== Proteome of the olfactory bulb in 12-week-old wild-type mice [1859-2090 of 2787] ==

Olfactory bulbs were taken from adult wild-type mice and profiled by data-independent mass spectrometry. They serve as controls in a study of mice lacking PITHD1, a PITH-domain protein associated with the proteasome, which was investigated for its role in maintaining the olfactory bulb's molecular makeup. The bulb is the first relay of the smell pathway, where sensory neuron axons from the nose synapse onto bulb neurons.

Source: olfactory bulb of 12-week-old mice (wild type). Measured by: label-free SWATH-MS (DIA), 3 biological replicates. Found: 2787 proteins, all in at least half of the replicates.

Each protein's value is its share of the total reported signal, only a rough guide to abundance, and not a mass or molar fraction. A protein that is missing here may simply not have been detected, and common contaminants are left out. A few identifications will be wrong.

Rank,Gene name,Description,Share (ppm)
1859,Rock2,Rho-associated protein kinase (EC 2.7.11.1),51
1860,Ssr4,Signal sequence receptor subunit delta (Translocon-associated protein subunit delta),51
1861,Eipr1,EARP and GARP complex-interacting protein 1,51
1862,Usp4,Ubiquitin carboxyl-terminal hydrolase (EC 3.4.19.12),51
1863,Aldh3a2,Aldehyde dehydrogenase,51
1864,Nup93,Nuclear pore complex protein Nup93,51
1865,Rp2,Protein XRP2,51
1866,Col4a1,Collagen alpha-1(IV) chain,51
1867,Vps16,Vacuolar protein sorting-associated protein 16 homolog,50
1868,Mtco1,Cytochrome c oxidase subunit 1,50
1869,Faf2,FAS-associated factor 2,50
1870,Thumpd1,THUMP domain-containing protein 1,50
1871,Usp47,Ubiquitin carboxyl-terminal hydrolase 47,50
1872,Cspg5,Chondroitin sulfate proteoglycan 5,50
1873,Pdk1,"[Pyruvate dehydrogenase (acetyl-transferring)] kinase isozyme 1, mitochondrial",50
1874,Memo1,Protein MEMO1,50
1875,Rps10,Small ribosomal subunit protein eS10,49
1876,Rasa1,RAS p21 protein activator 1,49
1877,Tpm3,Tropomyosin alpha-3 chain,49
1878,Sorcs2,VPS10 domain-containing receptor SorCS2,49
1879,Ubap2l,Ubiquitin-associated protein 2-like,49
1880,Q8C3W1,Uncharacterized protein C1orf198 homolog,49
1881,Ptk2,Non-specific protein-tyrosine kinase (EC 2.7.10.2),49
1882,Wdr82,WD repeat-containing protein 82,49
1883,Ttyh1,Protein tweety homolog 1,49
1884,Zbed5,"SCAN domain containing 3 (Zinc finger, BED type-containing 5)",49
1885,Rabgap1,Rab GTPase-activating protein 1,49
1886,Rpl5,Large ribosomal subunit protein uL18,49
1887,Strn4,Striatin-4,49
1888,Ndufa3,NADH dehydrogenase [ubiquinone] 1 alpha subcomplex subunit 3,49
1889,Armc6,Armadillo repeat-containing protein 6,49
1890,Mrps27,Small ribosomal subunit protein mS27,49
1891,Eri3,ERI1 exoribonuclease 3,49
1892,Thbs1,Thrombospondin-1,48
1893,Lgi1,Leucine-rich glioma-inactivated protein 1,48
1894,C1qa,Complement C1q subcomponent subunit A,48
1895,Vwf,von Willebrand factor,48
1896,Rsu1,Ras suppressor protein 1,48
1897,Mrpl21,Large ribosomal subunit protein bL21m,48
1898,Cul4b,Cullin-4B,48
1899,Tnpo1,Transportin-1,48
1900,Osbpl2,Oxysterol-binding protein-related protein 2,48
1901,Rnps1,RNA-binding protein with serine-rich domain 1,48
1902,Ighg2b,Immunoglobulin heavy constant gamma 2B,48
1903,Dock3,Dedicator of cytokinesis protein 3,48
1904,Plin3,Perilipin-3,47
1905,Akap5,A-kinase anchor protein 5,47
1906,Dmd,Dystrophin,47
1907,Bola1,BolA-like protein 1,47
1908,Ipo9,Importin-9,47
1909,Cadm3,Cell adhesion molecule 3,47
1910,Czib,CXXC motif containing zinc binding protein,47
1911,Dnaja3,"DnaJ homolog subfamily A member 3, mitochondrial",47
1912,Robo2,Roundabout homolog 2,47
1913,Apod,Apolipoprotein D,47
1914,Coro2b,Coronin-2B,47
1915,Vps18,Vacuolar protein sorting-associated protein 18 homolog,47
1916,Limch1,LIM and calponin homology domains-containing protein 1,47
1917,Vps29,Vacuolar protein sorting-associated protein 29 (Vesicle protein sorting 29),47
1918,Padi2,Protein-arginine deiminase type-2,46
1919,Clns1a,"Chloride channel, nucleotide sensitive 1A (Chloride conductance regulatory protein ICln) (Methylosome subunit pICln)",46
1920,Csnk2a2,Casein kinase II subunit alpha',46
1921,Ecpas,Proteasome adapter and scaffold protein ECM29,46
1922,Stxbp5l,Syntaxin-binding protein 5-like,46
1923,Emc2,ER membrane protein complex subunit 2,46
1924,Rmdn1,Regulator of microtubule dynamics protein 1,46
1925,Cntn4,Contactin-4,46
1926,Manf,Armet protein (Mesencephalic astrocyte-derived neurotrophic factor),46
1927,Gak,Cyclin-G-associated kinase,46
1928,Calcoco1,Calcium-binding and coiled-coil domain-containing protein 1,46
1929,Nudt16,U8 snoRNA-decapping enzyme,46
1930,Eci2,Enoyl-CoA delta isomerase 2,46
1931,Prmt5,Protein arginine N-methyltransferase 5 (EC 2.1.1.-),45
1932,Acss2,Propionate--CoA ligase (EC 6.2.1.17),45
1933,Snta1,Alpha-1-syntrophin,45
1934,Tppp3,Tubulin polymerization-promoting protein family member 3,45
1935,Ethe1,"Persulfide dioxygenase ETHE1, mitochondrial",45
1936,Lamp2,Lysosome-associated membrane glycoprotein 2,45
1937,Adam22,Disintegrin and metalloproteinase domain-containing protein 22,45
1938,Uso1,General vesicular transport factor p115,45
1939,Gltp,Glycolipid transfer protein,45
1940,Calb1,Calbindin,45
1941,Sec13,Protein SEC13 homolog,45
1942,Urod,Uroporphyrinogen decarboxylase,45
1943,Tbcel,Tubulin-specific chaperone cofactor E-like protein,45
1944,Rpl32,Large ribosomal subunit protein eL32,45
1945,Hpca,Neuron-specific calcium-binding protein hippocalcin,45
1946,Camk1d,Calcium/calmodulin-dependent protein kinase type 1D,45
1947,Hdhd3,Haloacid dehalogenase-like hydrolase domain-containing protein 3,45
1948,Comtd1,Catechol O-methyltransferase domain-containing protein 1,45
1949,Sgtb,Small glutamine-rich tetratricopeptide repeat-containing protein beta,45
1950,Pgam5,"Serine/threonine-protein phosphatase PGAM5, mitochondrial",45
1951,Homer2,Homer protein homolog 2,45
1952,Agpat3,1-acyl-sn-glycerol-3-phosphate acyltransferase gamma,45
1953,Kifap3,Kinesin-associated protein 3,44
1954,Dtna,Dystrobrevin,44
1955,Farsa,Phenylalanine--tRNA ligase alpha subunit,44
1956,Pfdn4,Prefoldin subunit 4,44
1957,Tmem33,Transmembrane protein 33,44
1958,Srgap3,SLIT-ROBO Rho GTPase-activating protein 3,44
1959,Tpd52l2,Tumor protein D54,44
1960,Eif4g3,Eukaryotic translation initiation factor 4 gamma 3,44
1961,Cetn2,Centrin-2,44
1962,Ptpn9,Tyrosine-protein phosphatase non-receptor type 9,44
1963,Iah1,Isoamyl acetate-hydrolyzing esterase 1 homolog,44
1964,Sh3gl1,Endophilin-A2,44
1965,Fgf1,Fibroblast growth factor 1,44
1966,Ppp1r12b,Protein phosphatase 1 regulatory subunit 12B,44
1967,Fnbp1,Formin-binding protein 1,44
1968,Osbpl1a,Oxysterol-binding protein-related protein 1,44
1969,Tdrkh,Tudor and KH domain-containing protein,44
1970,Nmt1,Glycylpeptide N-tetradecanoyltransferase 1,44
1971,Uba5,Ubiquitin-like modifier-activating enzyme 5,43
1972,Atcay,Caytaxin,43
1973,Glg1,Golgi apparatus protein 1,43
1974,Cpox,"Oxygen-dependent coproporphyrinogen-III oxidase, mitochondrial",43
1975,Itga6,Integrin alpha-6,43
1976,Snx4,Sorting nexin-4,43
1977,Dab2ip,Disabled homolog 2-interacting protein,43
1978,Tsfm,"Elongation factor Ts, mitochondrial",43
1979,Slc25a25,Mitochondrial adenyl nucleotide antiporter SLC25A25,43
1980,Irgq,Immunity-related GTPase family Q protein,43
1981,Slc7a5,Large neutral amino acids transporter small subunit 1,42
1982,Rad21,Double-strand-break repair protein rad21 homolog,42
1983,S100a16,Protein S100-A16,42
1984,Rnf214,RING finger protein 214,42
1985,Shank1,SH3 and multiple ankyrin repeat domains protein 1,42
1986,Cyp46a1,Cholesterol 24-hydroxylase,42
1987,Chm,Rab proteins geranylgeranyltransferase component A,42
1988,Gucy1a2,Guanylate cyclase (EC 4.6.1.2),42
1989,Arfip2,Arfaptin-2,42
1990,Itgb1,Integrin beta-1,42
1991,Pnpo,Pyridoxine-5'-phosphate oxidase,42
1992,Tfam,"Transcription factor A, mitochondrial",42
1993,Appl2,DCC-interacting protein 13-beta,42
1994,Gbe1,"1,4-alpha-glucan branching enzyme (EC 2.4.1.18)",42
1995,Ndufaf2,NADH dehydrogenase [ubiquinone] 1 alpha subcomplex assembly factor 2,41
1996,Dctn6,Dynactin subunit 6,41
1997,Eml1,Echinoderm microtubule-associated protein-like 1,41
1998,Pgm3,Phosphoacetylglucosamine mutase (PAGM) (EC 5.4.2.3) (Acetylglucosamine phosphomutase) (N-acetylglucosamine-phosphate mutase),41
1999,Kcna2,Potassium voltage-gated channel subfamily A member 2,41
2000,Hook3,Protein Hook homolog 3,41
2001,Tbc1d17,TBC1 domain family member 17,41
2002,Nup205,Nucleoporin 205,41
2003,Top1,DNA topoisomerase 1,41
2004,Vps26a,Vacuolar protein sorting-associated protein 26A,41
2005,Ptgds,Prostaglandin-H2 D-isomerase,41
2006,Rprd1b,Regulation of nuclear pre-mRNA domain-containing protein 1B,41
2007,Aqp4,Aquaporin-4,41
2008,Golph3,Golgi phosphoprotein 3,41
2009,Zfp326,Zinc finger protein 326,41
2010,Gfm1,"Elongation factor G, mitochondrial",41
2011,Arhgap44,Rho GTPase-activating protein 44,41
2012,Mpp3,MAGUK p55 subfamily member 3 (Membrane associated guanylate kinase-like protein) (Mpp3 protein),41
2013,Cyth2,Cytohesin-2,40
2014,Esyt1,Extended synaptotagmin-1,40
2015,Znf207,BUB3-interacting and GLEBS motif-containing protein ZNF207,40
2016,Iqsec2,IQ motif and SEC7 domain-containing protein 2,40
2017,Iqsec1,IQ motif and SEC7 domain-containing protein 1,40
2018,Rexo2,"Oligoribonuclease, mitochondrial",40
2019,Gnai3,Guanine nucleotide-binding protein G(i) subunit alpha-3,40
2020,Grm2,Metabotropic glutamate receptor 2,40
2021,Usp11,Ubiquitin carboxyl-terminal hydrolase 11,40
2022,U2af1,Splicing factor U2AF 35 kDa subunit,40
2023,Vps52,Vacuolar protein sorting-associated protein 52 homolog,40
2024,Nckipsd,NCK-interacting protein with SH3 domain,40
2025,Atp2b2,Calcium-transporting ATPase (EC 7.2.2.10),40
2026,Pbdc1,Protein PBDC1,40
2027,Tnpo2,Transportin-2,40
2028,Enah,Protein enabled homolog,40
2029,Csdc2,Cold shock domain-containing protein C2,40
2030,Sphk2,Sphingosine kinase 2,40
2031,Pdpr,"Pyruvate dehydrogenase phosphatase regulatory subunit, mitochondrial",40
2032,Acot11,Acyl-coenzyme A thioesterase 11,40
2033,Sptbn4,Spectrin beta chain,40
2034,Clgn,Calmegin,40
2035,Plxnb1,Plexin-B1,39
2036,Ppp6r2,Serine/threonine-protein phosphatase 6 regulatory subunit 2,39
2037,Ripor1,Rho family-interacting cell polarization regulator 1,39
2038,Vps51,Vacuolar protein sorting-associated protein 51 homolog,39
2039,Nup98,Nuclear pore complex protein Nup96 (Nuclear pore complex protein Nup98) (Nuclear pore complex protein Nup98-Nup96) (Nucleoporin Nup96) (Nucleoporin Nup98),39
2040,Eps15,Epidermal growth factor receptor substrate 15,39
2041,Fhl1,Four and a half LIM domains protein 1,39
2042,Fkbp8,Peptidyl-prolyl cis-trans isomerase FKBP8,39
2043,Eif3m,Eukaryotic translation initiation factor 3 subunit M,39
2044,Arhgef11,Rho guanine nucleotide exchange factor (GEF) 11,39
2045,Bcas1,Breast carcinoma-amplified sequence 1 homolog,39
2046,Nol3,Nucleolar protein 3,39
2047,Akr1e2,"1,5-anhydro-D-fructose reductase",39
2048,Ttc38,Tetratricopeptide repeat protein 38,39
2049,Coasy,Bifunctional coenzyme A synthase,39
2050,Snph,Syntaphilin,39
2051,Nrip3,Nrip3 protein (Nuclear receptor-interacting protein 3),39
2052,Coq6,"Ubiquinone biosynthesis monooxygenase COQ6, mitochondrial",39
2053,Nploc4,Nuclear protein localization protein 4 homolog,39
2054,Fbxo22,F-box only protein 22,39
2055,Ubac1,Ubiquitin-associated domain-containing protein 1,39
2056,Atg7,Ubiquitin-like modifier-activating enzyme ATG7 (Autophagy-related protein 7),38
2057,Slc17a6,Vesicular glutamate transporter 2,38
2058,Kif21a,Kinesin-like protein KIF21A,38
2059,Ghitm,Growth hormone-inducible transmembrane protein,38
2060,Chgb,Secretogranin-1,38
2061,Erc1,ELKS/Rab6-interacting/CAST family member 1,38
2062,Cntnap1,Contactin-associated protein 1,38
2063,Ubxn7,UBX domain-containing protein 7,38
2064,Slc44a1,Choline transporter-like protein 1,38
2065,Trappc9,Trafficking protein particle complex subunit 9,38
2066,Lrrc57,Leucine rich repeat containing 57 (Leucine-rich repeat-containing protein 57),38
2067,Pon3,Serum paraoxonase/lactonase 3,38
2068,Rbm25,RNA-binding protein 25,38
2069,Ctnnbl1,Beta-catenin-like protein 1,38
2070,Sv2c,Synaptic vesicle glycoprotein 2C,38
2071,Wdr48,WD repeat-containing protein 48,38
2072,Usp15,Ubiquitin carboxyl-terminal hydrolase 15,38
2073,Pik3r4,Phosphoinositide 3-kinase regulatory subunit 4,38
2074,Cbx5,Chromobox protein homolog 5,38
2075,Gmpr,GMP reductase 1,38
2076,Ptprn,Protein tyrosine phosphatase receptor type N (Receptor-type tyrosine-protein phosphatase-like N),37
2077,Mblac2,Acyl-coenzyme A thioesterase MBLAC2,37
2078,Lsamp,Limbic system-associated membrane protein,37
2079,Tomm20,Mitochondrial import receptor subunit TOM20 homolog,37
2080,Drap1,Dr1-associated corepressor,37
2081,Q9CYS6,Uncharacterized protein C2orf72 homolog,37
2082,Stx6,Syntaxin-6,37
2083,Nptxr,Neuronal pentraxin receptor,37
2084,Arpc1b,Actin-related protein 2/3 complex subunit,37
2085,Ktn1,Kinectin,37
2086,Nudcd3,NudC domain-containing protein 3,37
2087,Dnajb11,DnaJ homolog subfamily B member 11,37
2088,Rangap1,Ran GTPase-activating protein 1,37
2089,Acy1,N-acyl-L-amino-acid amidohydrolase (EC 3.5.1.14),37
2090,Prrt2,Proline-rich transmembrane protein 2,37